MED30 (Mediator complex subunit 30), Chlorocebus sabaeus

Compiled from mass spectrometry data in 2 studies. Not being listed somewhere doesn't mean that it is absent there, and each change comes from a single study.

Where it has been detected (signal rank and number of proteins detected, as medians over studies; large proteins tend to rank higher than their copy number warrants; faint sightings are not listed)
- Vero E6 cells (Chlorocebus sabaeus with Severe acute respiratory syndrome coronavirus 2) | #2700 of 4300 (1 study)
- Vero E6 cells | #2800 of 4000 (1 study)
- COS-7 cells | #4800 of 7900 (1 study)